Title: ARG4, Argininosuccinate lyase, Candida albicans

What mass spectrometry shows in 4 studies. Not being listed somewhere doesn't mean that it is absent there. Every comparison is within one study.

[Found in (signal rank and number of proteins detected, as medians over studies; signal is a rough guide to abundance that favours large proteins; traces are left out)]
- cultured cells	#2200 of 3600 (3 studies, 1100 to 2700)
- bone marrow-derived macrophages (Mus musculus with Candida albicans)	#4300 of 9300 (1 study)

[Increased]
- Candida albicans SC5314 cells | Lee medium vs YNB minimal medium | 3.6x (n=4)
- Candida albicans cells | gid5 deletion vs wild type | 2.3x (n=3)
- Candida albicans cells | 15 min copper stress vs before copper, wild type | 1.5x (n=3)
- Candida albicans cells | 60 min copper stress vs before copper, wild type | 1.5x (n=2)